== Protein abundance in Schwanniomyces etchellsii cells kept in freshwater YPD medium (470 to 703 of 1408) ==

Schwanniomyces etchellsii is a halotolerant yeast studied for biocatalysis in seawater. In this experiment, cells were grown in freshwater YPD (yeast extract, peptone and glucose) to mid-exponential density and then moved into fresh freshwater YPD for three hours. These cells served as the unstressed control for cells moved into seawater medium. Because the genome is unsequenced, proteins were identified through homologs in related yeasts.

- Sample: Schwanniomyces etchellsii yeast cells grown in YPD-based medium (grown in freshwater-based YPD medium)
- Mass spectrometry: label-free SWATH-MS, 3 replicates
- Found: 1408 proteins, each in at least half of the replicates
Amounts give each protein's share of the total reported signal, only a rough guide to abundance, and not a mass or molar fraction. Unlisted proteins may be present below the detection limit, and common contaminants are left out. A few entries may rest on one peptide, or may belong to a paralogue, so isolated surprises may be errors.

Cd36_12850 (6-phosphogluconate dehydrogenase, decarboxylating) from Candida dubliniensis: 0.038%; Piso0_004148 (13 kDa ribonucleoprotein-associated protein) from Pichia sorbitophila: 0.038%; CLUG_03475 (Large ribosomal subunit protein mL59 domain-containing protein) from Clavispora lusitaniae: 0.038%; CANINC_000839 (ATP-dependent RNA helicase SUB2) from Pichia inconspicua: 0.038%; PGUG_00436 (T-complex protein 1 subunit epsilon) from Meyerozyma guilliermondii: 0.038%; DEHA2D05412g (Actin) from Debaryomyces hansenii: 0.038%; BOH78_4566 (Tryptophan--tRNA ligase, cytoplasmic) from Pichia kudriavzevii: 0.038%; A0A512UJH2: 0.037%; DEHA2E10692g (Isocitrate dehydrogenase [NADP]) from Debaryomyces hansenii: 0.037%; DEHA2F06820g (Lysine--tRNA ligase) from Debaryomyces hansenii: 0.037%; A0A512UNR5: 0.037%; KNAG0A04920 (Acetyl-coenzyme A synthetase) from Huiozyma naganishii: 0.037%; G210_4619 (Eukaryotic translation initiation factor 4B (EIF-4B), putative) from Candida maltosa: 0.037%; A0A512U720: 0.037%; YDL229W (non-chaperonin molecular chaperone ATPase) from Saccharomyces kudriavzevii: 0.037%; DEHA2E08932g (V-type proton ATPase subunit D) from Debaryomyces hansenii: 0.037%; CORT_0H00430 (Ribosomal protein/NADH dehydrogenase domain-containing protein) from Candida orthopsilosis: 0.036%; MPUL0A07270 (CRAL/TRIO, N-terminal domain) from Metschnikowia aff.: 0.036%; A0A0L8RNY8: 0.036%; G210_2204 (Actin-related protein 3) from Candida maltosa: 0.036%.
CANTEDRAFT_126909 (Heat shock protein 78, mitochondrial HSP78) from Candida tenuis: 0.036%; DEHA2E14212g (S-adenosylmethionine synthase) from Debaryomyces hansenii: 0.036%; A0A512U5K3: 0.036%; PICST_72098 (Oxysterol-binding protein) from Scheffersomyces stipitis: 0.036%; B9J08_003300 (NADH:ubiquinone oxidoreductase 30kDa subunit domain-containing protein) from Candidozyma auris: 0.035%; A0A512UAK6: 0.035%; SSE1 (Heat shock protein of HSP70 family) from Scheffersomyces stipitis: 0.035%; DEHA2A13420g (DEHA2A13420p) from Debaryomyces hansenii: 0.035%; NUC1 (NADH-ubiquinone oxidoreductase 49 kDa subunit, mitochondrial) from Scheffersomyces stipitis: 0.035%; LSM4 (LSM complex subunit LSM4) from Debaryomyces hansenii: 0.035%; CAWG_03146 (T-complex protein 1 subunit zeta) from Candida albicans: 0.034%; SAMEA4029009_CIC11G00000001301 (Fatty acid synthase subunit alpha) from Sungouiella intermedia: 0.034%; CAGL0J10450g (CRAL-TRIO domain-containing protein) from Candida glabrata: 0.034%; CPAR2_300800 (Cysteine synthase 1) from Candida parapsilosis: 0.034%; MPUL0A09080 (T-complex protein 1 subunit delta) from Metschnikowia aff.: 0.034%; BON22_5334 (Glyceraldehyde-3-phosphate dehydrogenase) from Cyberlindnera fabianii: 0.034%; Piso0_001792 (Piso0_001792 protein) from Pichia sorbitophila: 0.034%; BN7_1573 (Histone H4) from Wickerhamomyces ciferrii: 0.034%; B0A52_07957 (Pyruvate kinase) from Exophiala mesophila: 0.034%; CTRG_01382 (ENTH domain-containing protein) from Candida tropicalis: 0.034%.
CANTEDRAFT_105347 (Isocitrate dehydrogenase [NAD] subunit 1, mitochondrial) from Candida tenuis: 0.033%; PGUG_03409 (T-complex protein 1 subunit eta) from Meyerozyma guilliermondii: 0.033%; YDL066W (Isocitrate dehydrogenase [NADP]) from Saccharomyces kudriavzevii: 0.033%; CPAR2_207320 (60S ribosomal protein L44) from Candida parapsilosis: 0.033%; TBLA0B03790 (leucine--tRNA ligase) from Henningerozyma blattae: 0.033%; Piso0_005086 (ATP-dependent RNA helicase DHH1) from Pichia sorbitophila: 0.033%; DEHA2G10274g (thioredoxin-dependent peroxiredoxin) from Debaryomyces hansenii: 0.033%; G210_4116 (Protein SDS23) from Candida maltosa: 0.033%; PRT1 (Eukaryotic translation initiation factor 3 subunit B) from Candida dubliniensis: 0.033%; CLUG_02799 (40S ribosomal protein S7) from Clavispora lusitaniae: 0.033%; G210_3629 (Actin-binding protein) from Candida maltosa: 0.032%; Piso0_004901 (Small ribosomal subunit protein RACK1) from Pichia sorbitophila: 0.032%; DEHA2F22836g (glutamine--tRNA ligase) from Debaryomyces hansenii: 0.032%; Piso0_000131 (T-complex protein 1 subunit gamma) from Pichia sorbitophila: 0.032%; CCT8 (CCT-theta) from Scheffersomyces stipitis: 0.032%; CAWG_03580 (Mitochondrial import inner membrane translocase subunit) from Candida albicans: 0.032%; DEHA2G13024g (26S proteasome regulatory subunit 6A) from Debaryomyces hansenii: 0.032%; CLUG_02197 (Protein PBDC1 homolog) from Clavispora lusitaniae: 0.032%; TPHA0G02470 (phosphoglucomutase (alpha-D-glucose-1,6-bisphosphate-dependent)) from Tetrapisispora phaffii: 0.032%; Piso0_004103 (Catalase) from Pichia sorbitophila: 0.031%.
A0A0K0V6C3 (3-isopropylmalate dehydrogenase) from Saccharomycopsis fibuligera: 0.031%; CANTEDRAFT_105647 (Bifunctional purine biosynthesis protein ADE17) from Candida tenuis: 0.031%; RHOBADRAFT_65960 (Inosine-5'-monophosphate dehydrogenase) from Rhodotorula graminis: 0.031%; SU7_1335 (Zpr1p) from Saccharomyces arboricola: 0.031%; CANTEDRAFT_115056 (EF-hand protein) from Candida tenuis: 0.031%; HPODL_03138 (Succinate dehydrogenase assembly factor 2, mitochondrial) from Ogataea parapolymorpha: 0.031%; Piso0_004651 (V-type proton ATPase subunit F) from Pichia sorbitophila: 0.031%; DEHA2D04026g (DEHA2D04026p) from Debaryomyces hansenii: 0.031%; G210_0087 (S-(hydroxymethyl)glutathione dehydrogenase) from Candida maltosa: 0.031%; KAFR0H02820 (RNA helicase) from Kazachstania africana: 0.031%; Piso0_001360 (CCT-beta) from Pichia sorbitophila: 0.031%; PaG_00322 (UTP--glucose-1-phosphate uridylyltransferase) from Moesziomyces aphidis: 0.031%; DEHA2D02420g (DEHA2D02420p) from Debaryomyces hansenii: 0.03%; B9J08_000603 (PRA1 family protein) from Candidozyma auris: 0.03%; CORT_0B06450 (Negative regulator of the PHO system) from Candida orthopsilosis: 0.03%; Piso0_004330 (Phosphotransferase) from Pichia sorbitophila: 0.03%; LELG_04221 (J domain-containing protein) from Lodderomyces elongisporus: 0.03%; B9J08_001799 (Glycerol-3-phosphate dehydrogenase) from Candidozyma auris: 0.03%; B9J08_004170 (ATP-dependent RNA helicase DBP2) from Candidozyma auris: 0.03%; CLUG_03662 (Mitochondrial import inner membrane translocase subunit TIM23) from Clavispora lusitaniae: 0.03%.
DEHA2G15136g (Dolichol-phosphate mannosyltransferase subunit 1) from Debaryomyces hansenii: 0.03%; CAGL0E01991g (S16a) from Candida glabrata: 0.03%; Piso0_003707 (Importin subunit alpha) from Pichia sorbitophila: 0.03%; LELG_04443 (Pyruvate dehydrogenase E1 component subunit beta) from Lodderomyces elongisporus: 0.029%; CPAR2_805940 (Phosphoribosylaminoimidazole carboxylase) from Candida parapsilosis: 0.029%; W97_03442 (DnaJ like subfamily A member 2) from Coniosporium apollinis: 0.029%; CTRG_04923 (Cysteine desulfurase, mitochondrial) from Candida tropicalis: 0.029%; A0A510P649: 0.029%; M5EA23: 0.029%; MPUL0B06340 (Isocitrate dehydrogenase [NADP]) from Metschnikowia aff.: 0.029%; APT1 (Adenine phosphoribosyltransferase) from Scheffersomyces stipitis: 0.029%; HYPBUDRAFT_152118 (Fatty acid synthase subunit alpha) from Hyphopichia burtonii: 0.029%; A0A512UNY4: 0.029%; G210_2163 (ATP synthase F(0) complex subunit e, mitochondrial) from Candida maltosa: 0.029%; Piso0_001571 (Piso0_001571 protein) from Pichia sorbitophila: 0.029%; ADH1 (alcohol dehydrogenase) from Saccharomyces bayanus: 0.029%; Piso0_001098 (ribose-phosphate diphosphokinase) from Pichia sorbitophila: 0.029%; CANTEDRAFT_134231 (glutamine--tRNA ligase) from Candida tenuis: 0.028%; G210_3436 (Lanosterol 14-alpha demethylase) from Candida maltosa: 0.028%; PGUG_03730 (NAD-specific glutamate dehydrogenase) from Meyerozyma guilliermondii: 0.028%.
Piso0_005477 (Lanosterol 14-alpha demethylase) from Pichia sorbitophila: 0.028%; CAALFM_C107630WA (Monothiol glutaredoxin-5, mitochondrial) from Candida albicans: 0.028%; SAH1 (adenosylhomocysteinase) from Magnusiomyces ovetensis: 0.028%; DEHA2D13156g (Small ribosomal subunit protein bS18m) from Debaryomyces hansenii: 0.028%; G210_5895 (Glycosyl hydrolase, putative) from Candida maltosa: 0.028%; Piso0_003382 (Piso0_003382 protein) from Pichia sorbitophila: 0.028%; SU7_0348 (3-isopropylmalate dehydrogenase) from Saccharomyces arboricola: 0.028%; Piso0_005835 (Argininosuccinate synthase) from Pichia sorbitophila: 0.028%; DEHA2F03740g (Large ribosomal subunit protein uL11m) from Debaryomyces hansenii: 0.027%; MES1 (methionine--tRNA ligase) from Scheffersomyces stipitis: 0.027%; A0A512UGW0: 0.027%; TBLA0A04760 (40S ribosomal protein S15) from Henningerozyma blattae: 0.027%; CLUG_01893 (Glycerol-1-phosphate phosphohydrolase) from Clavispora lusitaniae: 0.027%; CANTEDRAFT_131890 (1,3-beta-glucanosyltransferase) from Candida tenuis: 0.027%; Ecym_1312 (Elongation factor 3) from Eremothecium cymbalariae: 0.027%; CANTEDRAFT_116810 (Malate dehydrogenase) from Candida tenuis: 0.027%; DEHA2C05962g (Mitochondrial import inner membrane translocase subunit TIM44) from Debaryomyces hansenii: 0.027%; MPUL0E03820 (ATP synthase subunit beta) from Metschnikowia aff.: 0.027%; DEHA2D17996g (Carnitine O-acetyltransferase, mitochondrial) from Debaryomyces hansenii: 0.027%; Piso0_002041 (Carbonic anhydrase) from Pichia sorbitophila: 0.027%.
LYS4 (Homoaconitase, mitochondrial) from Cyberlindnera jadinii: 0.027%; CLUG_03838 (Cytochrome c oxidase polypeptide) from Clavispora lusitaniae: 0.026%; DEHA2G06050g (DEHA2G06050p) from Debaryomyces hansenii: 0.026%; IDP1 (Isocitrate dehydrogenase [NADP]) from Komagataella phaffii: 0.026%; CTRG_05603 (Small ribosomal subunit protein uS10 domain-containing protein) from Candida tropicalis: 0.026%; DEHA2D04400g (DEHA2D04400p) from Debaryomyces hansenii: 0.026%; G210_0795 (EF-hand domain-containing protein) from Candida maltosa: 0.026%; ADE12 (Adenylosuccinate synthetase) from Komagataella pastoris: 0.026%; KNAG0C02690 (Pyrimidine-specific carbamoyl phosphate synthase-aspartate carbamoyl transferase) from Huiozyma naganishii: 0.026%; CTRG_01380 (Uncharacterized protein) from Candida tropicalis: 0.026%; LELG_03210 (Actin-related protein 2/3 complex subunit) from Lodderomyces elongisporus: 0.026%; CAWG_04545 (Elongation factor 3) from Candida albicans: 0.026%; G210_0822 (Mitochondrial inner membrane import translocase subunit) from Candida maltosa: 0.026%; Rt10032_c01g0469 (Pyrimidine-specific carbamoyl phosphate synthase-aspartate carbamoyl transferase) from Rhodotorula toruloides: 0.026%; Piso0_000202 (Eukaryotic translation initiation factor 3 subunit I) from Pichia sorbitophila: 0.026%; CANTEDRAFT_100509 (NADH-ubiquinone oxidoreductase 78 kDa subunit, mitochondrial) from Candida tenuis: 0.026%; KLLA0_C16874g (Tubulin alpha chain) from Kluyveromyces lactis: 0.026%; A0A510NY80: 0.026%; VPS21 (Rab family GTPase) from Candida albicans: 0.025%; MDM38 (Mitochondrial Distribution and Morphology) from Scheffersomyces stipitis: 0.025%.
CANTEDRAFT_92334 (Protein transport protein SEC13) from Candida tenuis: 0.025%; DEHA2D14124g (dihydroxy-acid dehydratase) from Debaryomyces hansenii: 0.025%; CAWG_04957 (alanine--glyoxylate transaminase) from Candida albicans: 0.025%; DEHA2F09086g (Histidine biosynthesis trifunctional protein) from Debaryomyces hansenii: 0.025%; PGUG_03140 (Amidophosphoribosyltransferase) from Meyerozyma guilliermondii: 0.025%; KLLA0_D00682g (D-lactate dehydratase) from Kluyveromyces lactis: 0.025%; A0A512U7R6: 0.025%; MMS2 (Ubiquitin-conjugating enzyme variant MMS2) from Kluyveromyces marxianus: 0.025%; CTRG_04454 (DNA-directed RNA polymerase subunit) from Candida tropicalis: 0.025%; ILV6 (Acetolactate synthase regulatory subunit) from Scheffersomyces stipitis: 0.025%; BN7_6524 (Calcium-binding mitochondrial carrier protein) from Wickerhamomyces ciferrii: 0.025%; DEHA2B11220g (V-type proton ATPase subunit C) from Debaryomyces hansenii: 0.025%; DEHA2G10802g (DEHA2G10802p) from Debaryomyces hansenii: 0.025%; A0A512UEC4: 0.025%; DEHA2A13134g (DEHA2A13134p) from Debaryomyces hansenii: 0.024%; MPUL0G01820 (Translation initiation factor 3 subunit F) from Metschnikowia aff.: 0.024%; CPAR2_807540 (Sod_Fe_C domain-containing protein) from Candida parapsilosis: 0.024%; ARG4 (argininosuccinate lyase) from Komagataella pastoris: 0.024%; A0A510P5J7: 0.024%; Piso0_000958 (Nucleolar protein 58) from Pichia sorbitophila: 0.024%.
PGUG_01341 (fumarate hydratase) from Meyerozyma guilliermondii: 0.024%; CORT_0G00500 (Hsp70 hsp70 chaperone) from Candida orthopsilosis: 0.024%; LELG_04266 (Mitochondrial import inner membrane translocase subunit TIM14) from Lodderomyces elongisporus: 0.024%; B9J08_002608 (Uncharacterized protein) from Candidozyma auris: 0.024%; KLTH0A05830g (Translocase of outer membrane 40 kDa subunit) from Lachancea thermotolerans: 0.023%; A0A512U5P6: 0.023%; KAFR0K01920 (Importin N-terminal domain-containing protein) from Kazachstania africana: 0.023%; Piso0_005205 (Piso0_005205 protein) from Pichia sorbitophila: 0.023%; CANTEDRAFT_115887 (Prohibitin) from Candida tenuis: 0.023%; HPODL_04747 (Epsin) from Ogataea parapolymorpha: 0.023%; Piso0_002081 (Piso0_002081 protein) from Pichia sorbitophila: 0.023%; ltp1 (Phosphotyrosine protein phosphatase) from Candida albicans: 0.023%; LAT1 (Acetyltransferase component of pyruvate dehydrogenase complex) from Candida albicans: 0.023%; DEHA2F15774g (DEHA2F15774p) from Debaryomyces hansenii: 0.023%; CLUG_05871 (ATP-grasp domain-containing protein) from Clavispora lusitaniae: 0.023%; XYL1 (D-xylose reductase [NAD(P)H]) from Candida tropicalis: 0.023%; R9XKF5: 0.023%; G210_0349 (homoisocitrate dehydrogenase) from Candida maltosa: 0.023%; CANTEDRAFT_112171 (Large ribosomal subunit protein uL5m) from Candida tenuis: 0.023%; CTRG_02678 (Elongation factor 3) from Candida tropicalis: 0.023%.
DHH1 (RNA helicase) from Komagataella phaffii: 0.023%; DEHA2C14586g (Cystathionine beta-synthase) from Debaryomyces hansenii: 0.023%; TIF6 (Eukaryotic translation initiation factor 6) from Debaryomyces hansenii: 0.023%; BN7_1366 (Adenylosuccinate synthetase) from Wickerhamomyces ciferrii: 0.023%; NCAS0D04850 (NAD-dependent epimerase/dehydratase domain-containing protein) from Naumovozyma castellii: 0.023%; CTRG_01919 (asparagine synthase (glutamine-hydrolyzing)) from Candida tropicalis: 0.022%; WICANDRAFT_55284 (Clp R domain-containing protein) from Wickerhamomyces anomalus: 0.022%; BP6252_05237 (Fatty acid synthase subunit alpha) from Coleophoma cylindrospora: 0.022%; DEHA2F03564g (DEHA2F03564p) from Debaryomyces hansenii: 0.022%; Piso0_001941 (Eukaryotic translation initiation factor 3 subunit G) from Pichia sorbitophila: 0.022%; PGUG_05261 (ABC transporter domain-containing protein) from Meyerozyma guilliermondii: 0.022%; Piso0_001233 (Piso0_001233 protein) from Pichia sorbitophila: 0.022%; HPODL_00119 (Phenylalanine--tRNA ligase beta subunit) from Ogataea parapolymorpha: 0.022%; CNH01100 (NADPH dehydrogenase, putative) from Cryptococcus deneoformans: 0.022%; TIF32 (Eukaryotic translation initiation factor 3 subunit A) from Wickerhamomyces ciferrii: 0.022%; DEHA2G22902g (DNA-directed RNA polymerases I, II, and III subunit RPABC3) from Debaryomyces hansenii: 0.022%; CTRG_01890 (Sphingolipid long chain base-responsive protein PIL1) from Candida tropicalis: 0.022%; CTRG_03178 (Glycine cleavage system P protein) from Candida tropicalis: 0.022%; MIS1 (C-1-tetrahydrofolate synthase, cytoplasmic) from Sugiyamaella lignohabitans: 0.021%; A0A510P6K3: 0.021%.
Cd36_71630 (ATP-dependent 6-phosphofructokinase) from Candida dubliniensis: 0.021%; DEHA2F01254g (Mitochondrial import receptor subunit TOM20) from Debaryomyces hansenii: 0.021%; PaG_05574 (Inorganic pyrophosphatase) from Moesziomyces aphidis: 0.021%; Piso0_002697 (UTP--glucose-1-phosphate uridylyltransferase) from Pichia sorbitophila: 0.021%; Kpol_1045p49 (Dipeptidyl peptidase 3) from Vanderwaltozyma polyspora: 0.021%; KAFR0C02960 (Cytochrome c oxidase subunit 4, mitochondrial) from Kazachstania africana: 0.021%; Piso0_001378 (Pyrimidine-specific carbamoyl phosphate synthase-aspartate carbamoyl transferase) from Pichia sorbitophila: 0.021%; RPG1 (Eukaryotic translation initiation factor 3 subunit A) from Scheffersomyces stipitis: 0.021%; DEHA2D01848g (Large ribosomal subunit protein bL33m) from Debaryomyces hansenii: 0.021%; HPODL_03542 (Uncharacterized protein) from Ogataea parapolymorpha: 0.021%; CTRG_00399 (Coatomer subunit beta) from Candida tropicalis: 0.021%; RHO3 (GTP-binding protein RHO3) from Candida albicans: 0.021%; DEHA2F22198g (DEHA2F22198p) from Debaryomyces hansenii: 0.021%; Piso0_001643 (Pyruvate dehydrogenase E1 component subunit alpha) from Pichia sorbitophila: 0.021%; LAME_0E07250G (Fatty acid synthase subunit beta) from Lachancea meyersii: 0.021%; W97_03384 (Carbamoyl phosphate synthase arginine-specific large chain, mitochondrial) from Coniosporium apollinis: 0.02%; A0A512UCZ2: 0.02%; RPS1 (Small ribosomal subunit protein eS1) from Candidozyma auris: 0.02%; CLUG_05426 (Importin subunit beta-3) from Clavispora lusitaniae: 0.02%; CLUG_00601 (Large ribosomal subunit protein uL2m) from Clavispora lusitaniae: 0.02%.
W97_07819 (Cytosolic nonspecific dipeptidase) from Coniosporium apollinis: 0.02%; FLD1 (S-(hydroxymethyl)glutathione dehydrogenase) from Ogataea methanolica: 0.02%; Rt10032_c09g3851 (Transaldolase) from Rhodotorula toruloides: 0.02%; R9XD61: 0.02%; Cd36_34840 (S-formylglutathione hydrolase) from Candida dubliniensis: 0.02%; MSN5 (Importin N-terminal domain-containing protein) from Candida glabrata: 0.02%; Kpol_489p18 (quinol--cytochrome-c reductase) from Vanderwaltozyma polyspora: 0.02%; I2JUZ9: 0.02%; A0A510NYV3: 0.02%; DEHA2F06182g (Pyrroline-5-carboxylate reductase) from Debaryomyces hansenii: 0.019%; DEHA2C12034g (Proteasome subunit beta) from Debaryomyces hansenii: 0.019%; BN7_949 (Methylenetetrahydrofolate reductase (NADPH)) from Wickerhamomyces ciferrii: 0.019%; DEHA2G02222g (glutamine--fructose-6-phosphate transaminase (isomerizing)) from Debaryomyces hansenii: 0.019%; LYS4 (Homoaconitase, mitochondrial) from Sugiyamaella lignohabitans: 0.019%.